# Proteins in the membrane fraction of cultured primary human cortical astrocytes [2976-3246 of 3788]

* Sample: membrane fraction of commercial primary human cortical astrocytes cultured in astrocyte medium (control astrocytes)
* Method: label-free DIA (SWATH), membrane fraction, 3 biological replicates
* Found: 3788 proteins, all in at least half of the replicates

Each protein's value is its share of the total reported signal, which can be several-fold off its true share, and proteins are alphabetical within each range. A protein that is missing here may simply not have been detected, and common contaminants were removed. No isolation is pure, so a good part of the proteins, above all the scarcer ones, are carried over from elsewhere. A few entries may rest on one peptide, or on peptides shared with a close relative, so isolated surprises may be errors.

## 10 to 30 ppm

| gene name | protein name |
| --- | --- |
| AAK1 | AP2-associated protein kinase 1 |
| AARS2 | Alanine--tRNA ligase, mitochondrial |
| AARSD1 | Alanyl-tRNA editing protein Aarsd1 |
| AASDHPPT | L-aminoadipate-semialdehyde dehydrogenase-phosphopantetheinyl transferase |
| ABHD14B | Putative protein-lysine deacylase ABHD14B |
| ADAM15 | Disintegrin and metalloproteinase domain-containing protein 15 |
| ADAM17 | Disintegrin and metalloproteinase domain-containing protein 17 |
| ADGRL4 | Adhesion G protein-coupled receptor L4 |
| AFG2A | ATPase family gene 2 protein homolog A |
| AIP | AH receptor-interacting protein |
| ALDH3B1 | Aldehyde dehydrogenase family 3 member B1 |
| ALG6 | Dolichyl pyrophosphate Man9GlcNAc2 alpha-1,3-glucosyltransferase |
| AMFR | E3 ubiquitin-protein ligase AMFR |
| AMIGO2 | Amphoterin-induced protein 2 |
| ANKFY1 | Rabankyrin-5 |
| AP3S1 | AP-3 complex subunit sigma-1 |
| APOBEC3C | DNA dC->dU-editing enzyme APOBEC-3C |
| ATG3 | Ubiquitin-like-conjugating enzyme ATG3 |
| ATG7 | Ubiquitin-like modifier-activating enzyme ATG7 |
| ATG9A | Autophagy-related protein 9A |
| ATP13A3 | Polyamine-transporting ATPase 13A3 |
| ATP6V0A2 | V-type proton ATPase 116 kDa subunit a 2 |
| ATP7A | Copper-transporting ATPase 1 |
| AUP1 | Lipid droplet-regulating VLDL assembly factor AUP1 |
| AURKAIP1 | Small ribosomal subunit protein mS38 |
| B3GALT6 | Beta-1,3-galactosyltransferase 6 |
| BAG6 | Large proline-rich protein BAG6 |
| BCKDK | Branched-chain alpha-ketoacid dehydrogenase kinase |
| BET1L | BET1-like protein |
| BICD2 | Protein bicaudal D homolog 2 |
| BMS1 | Ribosome biogenesis protein BMS1 homolog |
| BPNT1 | 3'(2'),5'-bisphosphate nucleotidase 1 |
| BRD4 | Bromodomain-containing protein 4 |
| CARHSP1 | Calcium-regulated heat-stable protein 1 |
| CBFB | Core-binding factor subunit beta |
| CCDC22 | Coiled-coil domain-containing protein 22 |
| CD74 | HLA class II histocompatibility antigen gamma chain |
| CGGBP1 | CGG triplet repeat-binding protein 1 |
| CHTOP | Chromatin target of PRMT1 protein |
| CLIP2 | CAP-Gly domain-containing linker protein 2 |
| CLU | Clusterin |
| COL4A2 | Collagen alpha-2(IV) chain |
| COMMD2 | COMM domain-containing protein 2 |
| CPM | Carboxypeptidase M |
| CPSF1 | Cleavage and polyadenylation specificity factor subunit 1 |
| CRELD2 | Protein disulfide isomerase CRELD2 |
| CRIPT | Cysteine-rich PDZ-binding protein |
| CTDNEP1 | CTD nuclear envelope phosphatase 1 |
| DAB2 | Disabled homolog 2 |
| DAPK3 | Death-associated protein kinase 3 |
| DCTD | Deoxycytidylate deaminase |
| DDX3Y | ATP-dependent RNA helicase DDX3Y |
| DDX41 | Probable ATP-dependent RNA helicase DDX41 |
| DDX42 | ATP-dependent RNA helicase DDX42 |
| DDX52 | Probable ATP-dependent RNA helicase DDX52 |
| DDX56 | Probable ATP-dependent RNA helicase DDX56 |
| DHX37 | Probable ATP-dependent RNA helicase DHX37 |
| DHX57 | Putative ATP-dependent RNA helicase DHX57 |
| DNM1 | Dynamin-1 |
| DNPEP | Aspartyl aminopeptidase |
| EBNA1BP2 | Probable rRNA-processing protein EBP2 |
| EDC3 | Enhancer of mRNA-decapping protein 3 |
| EIF1AY | Eukaryotic translation initiation factor 1A, Y-chromosomal |
| EIF2AK4 | eIF-2-alpha kinase GCN2 |
| EIF2B3 | Translation initiation factor eIF2B subunit gamma |
| ELOVL1 | Very long chain fatty acid elongase 1 |
| EOGT | EGF domain-specific O-linked N-acetylglucosamine transferase |
| EPHB4 | Ephrin type-B receptor 4 |
| ERMP1 | Endoplasmic reticulum metallopeptidase 1 |
| EXD2 | Exonuclease 3'-5' domain-containing protein 2 |
| EXOSC10 | Exosome complex component 10 |
| EXOSC2 | Exosome complex component RRP4 |
| EXOSC4 | Exosome complex component RRP41 |
| FAM111A | Serine protease FAM111A |
| FAM136A | Protein FAM136A |
| FAM20B | Glycosaminoglycan xylosylkinase |
| FAM210B | Protein FAM210B, mitochondrial |
| FASTKD5 | FAST kinase domain-containing protein 5, mitochondrial |
| FLAD1 | FAD synthase |
| FYCO1 | FYVE and coiled-coil domain-containing protein 1 |
| GAK | Cyclin-G-associated kinase |
| GALNT10 | Polypeptide N-acetylgalactosaminyltransferase 10 |
| GBP1 | Guanylate-binding protein 1 |
| GDE1 | Glycerophosphodiester phosphodiesterase 1 |
| GGCT | Gamma-glutamylcyclotransferase |
| GLYR1 | Cytokine-like nuclear factor N-PAC |
| GM2A | Ganglioside GM2 activator |
| GNL3L | Guanine nucleotide-binding protein-like 3-like protein |
| GOLM2 | Protein GOLM2 |
| GUF1 | Translation factor GUF1, mitochondrial |
| HAT1 | Histone acetyltransferase type B catalytic subunit |
| HBS1L | HBS1-like protein |
| HDGFL3 | Hepatoma-derived growth factor-related protein 3 |
| HEBP2 | Heme-binding protein 2 |
| HLTF | Helicase-like transcription factor |
| IAH1 | Isoamyl acetate-hydrolyzing esterase 1 homolog |
| IBA57 | Iron-sulfur cluster assembly factor IBA57, mitochondrial |
| IDE | Insulin-degrading enzyme |
| IFIT5 | Interferon-induced protein with tetratricopeptide repeats 5 |
| ISG15 | Ubiquitin-like protein ISG15 |
| ITPRID2 | Protein ITPRID2 |
| IWS1 | Protein IWS1 homolog |
| KANK2 | KN motif and ankyrin repeat domain-containing protein 2 |
| KCT2 | Keratinocyte-associated transmembrane protein 2 |
| KIF14 | Kinesin-like protein KIF14 |
| KRR1 | KRR1 small subunit processome component homolog |
| LANCL2 | LanC-like protein 2 |
| LEPROTL1 | Leptin receptor overlapping transcript-like 1 |
| LMBRD1 | Lysosomal cobalamin transport escort protein LMBD1 |
| LONP2 | Lon protease homolog 2, peroxisomal |
| LPCAT4 | Lysophospholipid acyltransferase LPCAT4 |
| LPP | Lipoma-preferred partner |
| LRRC8E | Volume-regulated anion channel subunit LRRC8E |
| LRRFIP2 | Leucine-rich repeat flightless-interacting protein 2 |
| LSAMP | Limbic system-associated membrane protein |
| LSM3 | U6 snRNA-associated Sm-like protein LSm3 |
| LYRM7 | Complex III assembly factor LYRM7 |
| MAD2L1 | Mitotic spindle assembly checkpoint protein MAD2A |
| MAK16 | Protein MAK16 homolog |
| MAP2K2 | Dual specificity mitogen-activated protein kinase kinase 2 |
| MBOAT2 | Membrane-bound glycerophospholipid O-acyltransferase 2 |
| MCAT | Malonyl-CoA-acyl carrier protein transacylase, mitochondrial |
| MCUR1 | Mitochondrial calcium uniporter regulator 1 |
| MGME1 | Mitochondrial genome maintenance exonuclease 1 |
| MGST2 | Microsomal glutathione S-transferase 2 |
| MMAA | Methylmalonic aciduria type A protein, mitochondrial |
| MRE11 | Double-strand break repair protein MRE11 |
| MRPL42 | Large ribosomal subunit protein mL42 |
| MRPL51 | Large ribosomal subunit protein mL51 |
| MT-ND6 | NADH-ubiquinone oxidoreductase chain 6 |
| MTA2 | Metastasis-associated protein MTA2 |
| MTIF2 | Translation initiation factor IF-2, mitochondrial |
| MTMR9 | Myotubularin-related protein 9 |
| MTREX | Exosome RNA helicase MTR4 |
| MTX3 | Metaxin-3 |
| NADK2 | NAD kinase 2, mitochondrial |
| NCBP3 | Nuclear cap-binding protein subunit 3 |
| NDUFA3 | NADH dehydrogenase [ubiquinone] 1 alpha subcomplex subunit 3 |
| NFIX | Nuclear factor 1 X-type |
| NFU1 | NFU1 iron-sulfur cluster scaffold homolog, mitochondrial |
| NIFK | MKI67 FHA domain-interacting nucleolar phosphoprotein |
| NIPA1 | Magnesium transporter NIPA1 |
| NLE1 | Notchless protein homolog 1 |
| NLRX1 | NLR family member X1 |
| NOMO2 | BOS complex subunit NOMO2 |
| NOP10 | H/ACA ribonucleoprotein complex subunit 3 |
| NOP9 | Nucleolar protein 9 |
| NRBP1 | Nuclear receptor-binding protein |
| NUDT16 | U8 snoRNA-decapping enzyme |
| NUDT19 | Acyl-coenzyme A diphosphatase NUDT19 |
| NUMBL | Numb-like protein |
| NUP160 | Nuclear pore complex protein Nup160 |
| OGFR | Opioid growth factor receptor |
| OGT | UDP-N-acetylglucosamine--peptide N-acetylglucosaminyltransferase 110 kDa subunit |
| OS9 | Protein OS-9 |
| OSBPL5 | Oxysterol-binding protein-related protein 5 |
| OSTM1 | Osteopetrosis-associated transmembrane protein 1 |
| PAK1 | Serine/threonine-protein kinase PAK 1 |
| PAK1IP1 | p21-activated protein kinase-interacting protein 1 |
| PAPSS2 | Bifunctional 3'-phosphoadenosine 5'-phosphosulfate synthase 2 |
| PARD3 | Partitioning defective 3 homolog |
| PDCD5 | Programmed cell death protein 5 |
| PEX3 | Peroxisomal biogenesis factor 3 |
| PHIP | PH-interacting protein |
| PIP4P2 | Type 2 phosphatidylinositol 4,5-bisphosphate 4-phosphatase |
| PLA2G15 | Lysosomal phospholipase A and acyltransferase |
| PLK1 | Serine/threonine-protein kinase PLK1 |
| PLPBP | Pyridoxal phosphate homeostasis protein |
| PLPP2 | Phospholipid phosphatase 2 |
| PLRG1 | Pleiotropic regulator 1 |
| PLSCR3 | Phospholipid scramblase 3 |
| POLR2A | DNA-directed RNA polymerase II subunit RPB1 |
| POLR2G | DNA-directed RNA polymerase II subunit RPB7 |
| PPIG | Peptidyl-prolyl cis-trans isomerase G |
| PPP5C | Serine/threonine-protein phosphatase 5 |
| PPP6C | Serine/threonine-protein phosphatase 6 catalytic subunit |
| PRKACA | cAMP-dependent protein kinase catalytic subunit alpha |
| PRRC2A | Protein PRRC2A |
| PTK2 | Focal adhesion kinase 1 |
| PTP4A2 | Protein tyrosine phosphatase type IVA 2 |
| PTPN12 | Tyrosine-protein phosphatase non-receptor type 12 |
| PTPRE | Receptor-type tyrosine-protein phosphatase epsilon |
| PTPRS | Receptor-type tyrosine-protein phosphatase S |
| PWP1 | Periodic tryptophan protein 1 homolog |
| PWP2 | Periodic tryptophan protein 2 homolog |
| PYM1 | Partner of Y14 and mago |
| QTRT2 | Queuine tRNA-ribosyltransferase accessory subunit 2 |
| RAB33B | Ras-related protein Rab-33B |
| RAB4A | Ras-related protein Rab-4A |
| RAB4B | Ras-related protein Rab-4B |
| RAB5IF | GEL complex subunit OPTI |
| RABAC1 | Prenylated Rab acceptor protein 1 |
| RAD21 | Double-strand-break repair protein rad21 homolog |
| RAPH1 | Ras-associated and pleckstrin homology domains-containing protein 1 |
| RBM25 | RNA-binding protein 25 |
| RCL1 | RNA 3'-terminal phosphate cyclase-like protein |
| RETREG3 | Reticulophagy regulator 3 |
| RFC1 | Replication factor C subunit 1 |
| RFC2 | Replication factor C subunit 2 |
| RIN1 | Ras and Rab interactor 1 |
| ROR1 | Inactive tyrosine-protein kinase transmembrane receptor ROR1 |
| RPA2 | Replication protein A 32 kDa subunit |
| RPL7L1 | Ribosomal protein uL30-like |
| RPLP1 | Large ribosomal subunit protein P1 |
| RRP9 | U3 small nucleolar RNA-interacting protein 2 |
| RTN4IP1 | NAD(P)H oxidoreductase RTN4IP1, mitochondrial |
| SARNP | SAP domain-containing ribonucleoprotein |
| SART3 | Spliceosome associated factor 3, U4/U6 recycling protein |
| SCYL1 | N-terminal kinase-like protein |
| SDC4 | Syndecan-4 |
| SDHC | Succinate dehydrogenase cytochrome b560 subunit, mitochondrial |
| SEPHS1 | Selenide, water dikinase 1 |
| SERINC5 | Serine incorporator 5 |
| SF3A2 | Splicing factor 3A subunit 2 |
| SHISA4 | Protein shisa-4 |
| SLC16A2 | Monocarboxylate transporter 8 |
| SLC29A1 | Equilibrative nucleoside transporter 1 |
| SLC35A4 | SLC35A4 upstream open reading frame protein |
| SLC35E1 | Solute carrier family 35 member E1 |
| SLC35F2 | Solute carrier family 35 member F2 |
| SMARCA4 | SWI/SNF-related matrix-associated actin-dependent regulator of chromatin subfamily A member 4 |
| SMARCB1 | SWI/SNF-related matrix-associated actin-dependent regulator of chromatin subfamily B member 1 |
| SMARCC1 | SWI/SNF complex subunit SMARCC1 |
| SMCHD1 | Structural maintenance of chromosomes flexible hinge domain-containing protein 1 |
| SMPD1 | Sphingomyelin phosphodiesterase |
| SNF8 | Vacuolar-sorting protein SNF8 |
| SPATS2 | Spermatogenesis-associated serine-rich protein 2 |
| SPC25 | Kinetochore protein Spc25 |
| SPG21 | Maspardin |
| SRRM2 | Serine/arginine repetitive matrix protein 2 |
| SRSF5 | Serine/arginine-rich splicing factor 5 |
| STX10 | Syntaxin-10 |
| SURF6 | Surfeit locus protein 6 |
| SYMPK | Symplekin |
| SYNJ2 | Synaptojanin-2 |
| SYT1 | Synaptotagmin-1 |
| TANC1 | Protein TANC1 |
| TAOK1 | Serine/threonine-protein kinase TAO1 |
| TBC1D10B | TBC1 domain family member 10B |
| TBC1D15 | TBC1 domain family member 15 |
| TBL3 | Transducin beta-like protein 3 |
| TEFM | Transcription elongation factor, mitochondrial |
| THEM6 | Protein THEM6 |
| THRAP3 | Thyroid hormone receptor-associated protein 3 |
| TIMM22 | Mitochondrial import inner membrane translocase subunit Tim22 |
| TIMP1 | Metalloproteinase inhibitor 1 |
| TJP2 | Tight junction protein 2 |
| TK2 | Thymidine kinase 2, mitochondrial |
| TMEM131 | Transmembrane protein 131 |
| TMEM245 | Transmembrane protein 245 |
| TMEM256 | Transmembrane protein 256 |
| TMEM68 | DGAT1/2-independent enzyme synthesizing storage lipids |
| TMEM9 | Proton-transporting V-type ATPase complex assembly regulator TMEM9 |
| TNKS1BP1 | 182 kDa tankyrase-1-binding protein |
| TPRG1L | Tumor protein p63-regulated gene 1-like protein |
| TRA2A | Transformer-2 protein homolog alpha |
| TRIP13 | Pachytene checkpoint protein 2 homolog |
| TRIP6 | Thyroid receptor-interacting protein 6 |
| TXLNG | Gamma-taxilin |
| TXNDC9 | Thioredoxin domain-containing protein 9 |
| UBA5 | Ubiquitin-like modifier-activating enzyme 5 |
| UBQLN1 | Ubiquilin-1 |
| UPP1 | Uridine phosphorylase 1 |
| USP39 | Ubiquitin carboxyl-terminal hydrolase 39 |
| VMA12 | Vacuolar ATPase assembly protein VMA12 |
| WDR18 | WD repeat-containing protein 18 |
| WDR33 | pre-mRNA 3' end processing protein WDR33 |
| WDR5 | WD repeat-containing protein 5 |
| XPOT | Exportin-T |
| ZFP36L1 | mRNA decay activator protein ZFP36L1 |
| ZPR1 | Zinc finger protein ZPR1 |